# Homo sapiens FAM83H (Protein FAM83H) [Q6ZRV2] (entries 1 to 266 of 532)

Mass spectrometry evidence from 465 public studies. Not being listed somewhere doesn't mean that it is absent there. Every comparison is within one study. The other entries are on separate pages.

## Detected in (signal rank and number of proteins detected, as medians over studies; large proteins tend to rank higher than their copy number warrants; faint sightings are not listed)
cultured breast cell line — #240 of 6900 (1 study)
N/TERT-1 keratinocytes — #300 of 6900 (1 study)
jejunal mucosa — #360 of 6400 (1 study)
bronchial epithelial cells (Homo sapiens with Severe acute respiratory syndrome-related coronavirus) — #350 of 5400 (1 study)
urothelial cells (Homo sapiens with BK polyomavirus) — #440 of 7500 (1 study)
urothelial cells — #450 of 7500 (1 study)
bronchial epithelial cells (Homo sapiens with Severe acute respiratory syndrome coronavirus 2) — #410 of 5400 (1 study)
NCM460 cells — #220 of 1300 (1 study)
SU.86.86 cells — #560 of 7900 (1 study)
SCC13 cells — #440 of 4400 (1 study)
organotypic epidermis — #590 of 6700 (1 study)
RERF-LC-KJ cells — #420 of 3300 (1 study)
head and neck squamous cell carcinoma tumor — #740 of 9200 (1 study)
SNU-C5 cells (Homo sapiens with Escherichia coli) — #750 of 9100 (1 study)
OE33 cells — #560 of 4600 (2 studies, 550 to 570)
epidermis of skin equivalent — #500 of 3700 (1 study)
HBEC3-KT cells — #570 of 4600 (1 study)
HaCaT cells — #530 of 3900 (7 studies, 360 to 1500)
NCI-H1568 cells — #720 of 7200 (1 study)
VM-Cub-1 cells — #420 of 2400 (1 study)
bronchial epithelial cells — #530 of 3700 (3 studies, 330 to 980)
SNU-C5 cells — #790 of 8000 (1 study)
N/TERT keratinocytes — #640 of 4700 (1 study)
KYSE-270 cells — #860 of 8300 (1 study)
MCF7 and T47D cells — #820 of 7400 (1 study)
epidermal keratinocytes — #550 of 3400 (2 studies, 380 to 720)
ABC-1 cells — #560 of 3300 (1 study)
BT-20 cells — #870 of 8100 (1 study)
iPSC-derived midbrain progenitor cells — #800 of 6700 (1 study)
ileum — #610 of 3500 (1 study)
SCC61 cells — #590 of 3300 (1 study)
oral squamous cell carcinoma tissue — #430 of 1700 (1 study)
epidermis — #450 of 1900 (5 studies, 210 to 620)
ileal surface epithelium — #340 of 1100 (1 study)
HBLAK cells — #510 of 2400 (1 study)
MDA-MB-468 cells — #860 of 6200 (4 studies, 550 to 1200)
esophagus — #580 of 2800 (6 studies, 310 to 1300)
T47D cells — #900 of 5600 (5 studies, 670 to 1900)
SCC-25 cells — #680 of 3300 (1 study)
HaCaT cells (Homo sapiens with Human alphaherpesvirus 1) — #960 of 5800 (1 study)
SCaBER cells — #920 of 5400 (1 study)
LS180 cells — #1300 of 11000 (1 study)
oral squamous cell carcinoma — #860 of 4600 (1 study)
stratum corneum — #780 of 3500 (1 study)
urothelial tumoroids — #820 of 3800 (1 study)
limbal epithelial stem cells — #870 of 4100 (1 study)
GP2d cells — #1100 of 6200 (1 study)
Panc 10.05 cells — #1000 of 5500 (1 study)
RKO cells — #1000 of 5200 (9 studies, middle half 600 to 1400)
MFM223 and MDA-MB-231 cells — #1200 of 6900 (1 study)
hair shaft — #300 of 440 (1 study)
skin organoid epidermis — #1200 of 7100 (1 study)
enteroids — #1200 of 6300 (1 study)
BxPC-3 cells — #870 of 3400 (2 studies, 860 to 870)
BT-474 cells — #1100 of 5800 (4 studies, 350 to 1700)
esophageal epithelium — #760 of 2500 (1 study)
CuFi-5 cells — #940 of 3700 (1 study)
MEL202 R625G-DEG cells — #1400 of 7900 (1 study)
HSC-6 cells — #930 of 3200 (1 study)
skin — #980 of 3400 (8 studies, middle half 690 to 1300)
HT-29 cells — #1500 of 7500 (5 studies, 890 to 2600)
keratinocytes — #1200 of 4200 (4 studies, 130 to 1700)
A-498 cells — #1600 of 7400 (1 study)
MDA-MB-231-LM2 cells — #1400 of 5600 (1 study)
skin dermal-epidermal junction — #570 of 920 (1 study)
SK-BR-3 cells — #1400 of 5600 (3 studies, 670 to 1400)
gingiva — #720 of 1400 (1 study)
MCF10A cells — #1300 of 4500 (10 studies, middle half 840 to 1700)
MCF7-TR cells — #1100 of 3100 (1 study)
patient-derived tumoroids — #1600 of 6600 (1 study)
NUGC-4 cells — #940 of 2300 (1 study)
jejunal enteroids — #1600 of 6700 (1 study)
MCF-7 cells — #1400 of 4600 (30 studies, middle half 1100 to 2000)
cancer cell lines — #1600 of 6600 (1 study)
MelJuSo cells — #1700 of 6700 (1 study)
gastric cancer cell lines — #1800 of 7500 (1 study)
colon goblet cells — #1700 of 6800 (1 study)
OKF6/TERT1 cells — #1300 of 4100 (1 study)
mammary xenograft tumor (Homo sapiens with Mus musculus) — #1900 of 8100 (1 study)
intestinal organoid monolayers (Homo sapiens with microbial community) — #1700 of 6300 (1 study)
colorectal cancer organoids — #1700 of 6200 (3 studies, 1000 to 3300)
HPAC cells — #1400 of 4300 (2 studies, 1400 to 1500)
intestinal epithelial cell monolayers — #1600 of 5500 (1 study)
HGEK-16 gingival keratinocytes — #1200 of 3100 (1 study)
nasal epithelium ALI culture (Homo sapiens with Severe acute respiratory syndrome coronavirus 2) — #1500 of 4300 (1 study)
HGEK-16 gingival keratinocytes (Homo sapiens with Aggregatibacter aphrophilus) — #1300 of 3300 (1 study)
H441 cells — #2000 of 7600 (3 studies, 1400 to 2700)
LS1034 cells — #2000 of 7900 (1 study)
HGEK-16 gingival keratinocytes (Homo sapiens with Aggregatibacter aphrophilus with Aggregatibacter actinomycetemcomitans) — #1300 of 3300 (1 study)
HGEK-16 gingival keratinocytes (Homo sapiens with Aggregatibacter actinomycetemcomitans) — #1300 of 3300 (1 study)
A549-hACE2 cells — #1900 of 6700 (1 study)
A549-hACE2 cells (Homo sapiens with Severe acute respiratory syndrome coronavirus 2) — #1900 of 6700 (1 study)
nasal epithelium ALI culture — #1500 of 4300 (1 study)
intestine — #1200 of 2600 (1 study)
amnion — #1100 of 2100 (1 study)
VCaP cells — #2000 of 6300 (2 studies, 1600 to 2300)
breast tumor — #1600 of 4400 (6 studies, 1300 to 2200)
HPAF-II cells — #1500 of 3800 (2 studies, 1300 to 1800)
colon organoids — #1800 of 5400 (2 studies, 1700 to 2000)
sputum — #1100 of 1900 (2 studies, 930 to 1300)
SW1463 cells — #2300 of 8600 (1 study)
SK-MEL-28 cells — #2600 of 11000 (1 study)
UPMM3 cells — #1400 of 3200 (1 study)
NCI-H292 cells — #2000 of 6000 (1 study)
trophoblast stem cells — #1900 of 5200 (2 studies, 790 to 2900)
colon — #1700 of 4400 (3 studies, 1300 to 3400)
nasal mucosa — #1600 of 4000 (1 study)
RCC4 cells — #2000 of 6300 (1 study)
jejunal enterocytes — #2000 of 6200 (1 study)
UPMD2 cells — #1500 of 3200 (1 study)
breast cell lines — #1300 of 2300 (1 study)
HPDE cells — #1300 of 2500 (1 study)
LS174T cells — #1800 of 4700 (2 studies, 1600 to 2000)
OMM2.3 cells — #1500 of 3300 (1 study)
DLD-1 cells — #1600 of 3800 (9 studies, middle half 1500 to 2300)
lung adenocarcinoma cells — #2200 of 7100 (2 studies, 680 to 3800)
naive pluripotent stem cells — #1700 of 4300 (1 study)
RT-112 cells — #1400 of 2600 (2 studies, 1100 to 1600)
Capan-2 cells — #1600 of 3700 (2 studies, 1600 to 1700)
BT-549 cells — #2200 of 7000 (3 studies, 1900 to 3500)
EGI-1 cells — #2000 of 5800 (1 study)
low-grade serous ovarian cancer cells — #1600 of 3400 (1 study)
Ishikawa cells — #2000 of 5400 (2 studies, 1400 to 2600)
prostate cancer organoids — #2300 of 7100 (1 study)
Calu-3 cells — #2400 of 7400 (2 studies, 2200 to 2500)
KM12 cells — #2200 of 6700 (1 study)
renal proximal tubular epithelial cells — #2400 of 7500 (1 study)
SW1710 cells — #1400 of 2500 (1 study)
urine — #1300 of 2300 (1 study)
OVCAR-8 cells — #2300 of 6600 (1 study)
A431 cells — #2600 of 8000 (2 studies, 1800 to 3300)
lung — #2700 of 8800 (3 studies, 2300 to 3100)
colorectal adenoma — #2100 of 5200 (2 studies, 2000 to 2100)
gingival crevicular fluid (Homo sapiens with microbial community) — #1400 of 2500 (1 study)
transplanted colon organoids — #2000 of 4700 (1 study)
OECM-1 cells — #2400 of 6700 (1 study)
UPMM2 cells — #1600 of 3000 (1 study)
metastatic pancreatic ductal adenocarcinoma tumor — #2500 of 7000 (1 study)
22Rv1 cells — #2400 of 6700 (3 studies, 1700 to 4200)
TT cells — #2700 of 8100 (1 study)
Calu-3 cells (Homo sapiens with Severe acute respiratory syndrome coronavirus 2) — #2500 of 7400 (4 studies, 1700 to 2800)
MKN45 cells — #1500 of 2400 (1 study)
NCI-H660 cells — #2900 of 9500 (1 study)
low-grade serous ovarian carcinoma cell lines — #2200 of 5500 (1 study)
IGROV1 cells — #2200 of 5200 (1 study)
renal proximal tubular epithelial cells (Homo sapiens with BK polyomavirus) — #2700 of 7500 (1 study)
luminal progenitor cells — #2300 of 5800 (1 study)
cultured cancer cells — #2800 of 8300 (1 study)
T24 cells — #2700 of 7700 (2 studies, 1800 to 3600)
SW1990 cells — #2600 of 7000 (1 study)
skeletal muscle fibers — #1800 of 3200 (1 study)
craniopharyngioma — #1900 of 3600 (1 study)
PL45 cells — #1600 of 2500 (1 study)
A1847 cells — #2100 of 4400 (1 study)
honeycomb cyst airway — #1900 of 3500 (1 study)
KM12L4a cells — #2400 of 5600 (1 study)
iPSC-derived retinal pigment epithelium — #2800 of 7600 (1 study)
hepatocytes — #2300 of 5100 (3 studies, 1900 to 2500)
PNT1A cells — #2400 of 5300 (1 study)
SUM159PT cells — #2600 of 6400 (3 studies, 1100 to 3400)
urothelial tumor cells — #2000 of 3700 (1 study)
prostate cancer cells — #3000 of 8400 (2 studies, 2700 to 3400)
kidney tubules — #2300 of 5000 (1 study)
alveolar type 2 epithelial cells — #1700 of 2600 (1 study)
A549 cells (Homo sapiens with Severe acute respiratory syndrome coronavirus 2) — #2600 of 6000 (2 studies, 1900 to 3300)
Caco-2 cells — #2600 of 6000 (4 studies, 150 to 2700)
OCI-AML3 cells — #2400 of 5200 (2 studies, 2100 to 2700)
small airway — #1700 of 2600 (1 study)
A549 cells (Homo sapiens with Influenza B virus) — #2500 of 5300 (1 study)
cardiac organoids — #2800 of 6600 (1 study)
ovarian carcinoma — #2300 of 4400 (1 study)
NCI-H2030 cells — #2700 of 6200 (1 study)
prostate tumor orthograft (Homo sapiens with Mus musculus) — #1900 of 3100 (1 study)
epithelium overlying fibroblastic foci — #1700 of 2500 (1 study)
intracellular in epithelial cells (Pseudomonas aeruginosa with Homo sapiens) — #2300 of 4200 (1 study)
A549 cells (Homo sapiens with Influenza A virus) — #2900 of 7100 (4 studies, 2200 to 3800)
tonsil — #2500 of 5000 (1 study)
interventricular septum — #2600 of 5400 (1 study)
AsPC-1 cells — #2300 of 4000 (3 studies, 1500 to 2400)
Caki-2 cells — #2100 of 3300 (1 study)
HCT116 cells — #2900 of 6300 (21 studies, middle half 2100 to 3400)
cancer-associated fibroblasts — #2900 of 6400 (1 study)
HCCLM3 cells — #2800 of 5800 (1 study)
aortic smooth muscle cells — #2600 of 5300 (1 study)
pancreatic stroma — #2700 of 5300 (1 study)
PSN1 cells — #3500 of 8900 (1 study)
pancreatic islets — #2500 of 4700 (1 study)
mammary epithelial and breast cancer cell lines — #2400 of 4300 (1 study)
EBC-1 cells — #3100 of 7100 (1 study)
AGS cells — #3000 of 6400 (2 studies, 2400 to 3600)
kidney tubular epithelial cells — #3500 of 9200 (1 study)
OVCAR-3 cells — #3200 of 7300 (3 studies, 1300 to 4100)
Caco-2 cells (Homo sapiens with Severe acute respiratory syndrome coronavirus 2) — #2700 of 5100 (4 studies, 2100 to 2800)
A549 cells (Homo sapiens with Human adenovirus C serotype 5) — #2800 of 5600 (1 study)
HFFF-TERT fibroblasts (Homo sapiens with Human betaherpesvirus 5) — #3300 of 7800 (1 study)
DU145 cells — #3000 of 6200 (2 studies, 2900 to 3000)
THP-1 macrophages (Homo sapiens with Vaccinia virus) — #3200 of 7200 (1 study)
K562 cells — #3400 of 7900 (4 studies, 1700 to 5400)
breast — #2900 of 5900 (1 study)
pancreatic tumor epithelium — #2200 of 3200 (1 study)
cervical squamous cell carcinoma cells — #3100 of 6300 (1 study)
PC-3 cells — #3200 of 6900 (7 studies, 1500 to 4100)
KM12C cells — #3200 of 6800 (1 study)
colon cancer cells — #3000 of 6100 (1 study)
A549 cells — #3200 of 6700 (20 studies, middle half 2900 to 3800)
KM12SM cells — #3200 of 6700 (1 study)
THP-1 macrophages — #3000 of 5900 (2 studies, 2800 to 3300)
JJN-3 cells — #3600 of 8400 (1 study)
CaOV3 cells — #2800 of 5000 (1 study)
exocrine pancreas parenchyma — #3000 of 5900 (1 study)
SW480 cells — #3300 of 6900 (7 studies, 2300 to 4800)
liver spheroids — #3100 of 5900 (1 study)
pancreas — #3200 of 6300 (2 studies, 2000 to 4400)
SW480 and SW620 cells — #2400 of 3700 (1 study)
HUVEC-CS cells — #3100 of 5900 (1 study)
exocrine pancreas — #3300 of 6700 (1 study)
NCI-H929 cells — #3800 of 8500 (1 study)
A549-ACE2 cells (Homo sapiens with Severe acute respiratory syndrome-related coronavirus) — #3100 of 5700 (1 study)
proximal tubular epithelial cells — #3300 of 6400 (1 study)
RC-K8 cells — #3700 of 7800 (1 study)
MIA PaCa-2 cells — #3300 of 6100 (5 studies, 3200 to 5000)
induced pluripotent stem cells — #3700 of 7800 (3 studies, 2400 to 4800)
lung tumor — #3400 of 6600 (3 studies, 1700 to 3900)
Huh7 cells (Homo sapiens with MERS coronavirus) — #3500 of 6900 (1 study)
granulosa cells — #3200 of 5700 (1 study)
LNCaP cells — #3600 of 7400 (2 studies, 3500 to 3700)
Huh7 cells — #3700 of 7800 (6 studies, 1800 to 5500)
MDA-MB-231 cells — #3200 of 5700 (6 studies, 1500 to 4800)
skin tumor — #3400 of 6500 (1 study)
SiHa cells (Homo sapiens with Human papillomavirus type 16) — #2700 of 3900 (1 study)
NIH:OVCAR-3 cells — #3000 of 4900 (1 study)
AML cells — #3500 of 6600 (1 study)
451Lu cells — #2700 of 4000 (1 study)
SW620 cells — #3700 of 7200 (2 studies, 3300 to 4100)
colorectal tumor — #3900 of 8000 (2 studies, 3500 to 4300)
SKOV3-IP1 cells — #3500 of 6300 (1 study)
HCT-15 cells — #3200 of 5400 (1 study)
Huh7 cells (Homo sapiens with Severe acute respiratory syndrome coronavirus 2) — #2900 of 4200 (1 study)
pancreatic tumor — #4000 of 8200 (2 studies, 3400 to 4600)
SK-OV-3 cells — #2900 of 4400 (2 studies, 2600 to 3300)
foreskin fibroblasts — #4200 of 9000 (1 study)
OCI-Ly1 cells — #4000 of 7900 (1 study)
KURAMOCHI cells — #3200 of 5100 (1 study)
ovarian tumor — #3900 of 7300 (3 studies, 2200 to 5800)
A549-ACE2 cells — #3600 of 6000 (2 studies, 3000 to 4200)
pericytes (Homo sapiens with Severe acute respiratory syndrome coronavirus 2) — #3700 of 6500 (1 study)
liver metastasis — #3900 of 7000 (1 study)
HEK293T cells — #4300 of 8500 (5 studies, 3900 to 5800)
pancreatic cancer cells — #3700 of 6300 (3 studies, 2700 to 4400)
A549-ACE2 cells (Homo sapiens with Severe acute respiratory syndrome coronavirus 2) — #3600 of 6000 (2 studies, 3000 to 4300)
MD55A3 cells — #4100 of 7700 (1 study)
trophectoderm-like cells — #4400 of 8600 (1 study)
pericytes (Homo sapiens with Human immunodeficiency virus 1 with Severe acute respiratory syndrome coronavirus 2) — #3800 of 6500 (1 study)
pericytes — #3900 of 6500 (1 study)
primary hepatocytes — #3500 of 5400 (2 studies, 3400 to 3700)
LNCaP AI cells — #4000 of 6700 (1 study)
kidney — #3900 of 6400 (1 study)
melanoma — #4200 of 7400 (2 studies, 3300 to 5100)
Panc-1 cells — #4100 of 6800 (4 studies, 2500 to 4700)
SNU-387 cells — #4000 of 6300 (2 studies, 2800 to 5100)
NCI-H1975 cells — #4500 of 7900 (1 study)
JHOC-5 cells — #4200 of 6900 (2 studies, 3500 to 4800)
embryonic stem cells — #4800 of 9000 (1 study)
U2OS cells — #4400 of 7700 (6 studies, 2000 to 5800)
HepG2 cells — #4600 of 8000 (10 studies, middle half 3300 to 5200)
Merkel cell carcinoma xenograft tumor (Homo sapiens with Mus musculus) — #5400 of 11000 (1 study)